## GLYMA_04G247700 – Delta-aminolevulinic acid dehydratase, Glycine max

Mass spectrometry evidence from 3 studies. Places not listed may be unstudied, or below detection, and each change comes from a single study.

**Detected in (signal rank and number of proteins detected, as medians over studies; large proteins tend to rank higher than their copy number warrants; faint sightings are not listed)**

• leaf: rank 600 of 4000 (2 studies, 570 to 620)
• leaf (Glycine max with Tetranychus urticae): rank 580 of 840 (1 study)
• root: rank 2200 of 5500 (1 study)

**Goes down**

• Tetranychus urticae infestation (21 days) vs not infested [leaves of soybean plants (Glycine max)]: 2.4-fold (n=3)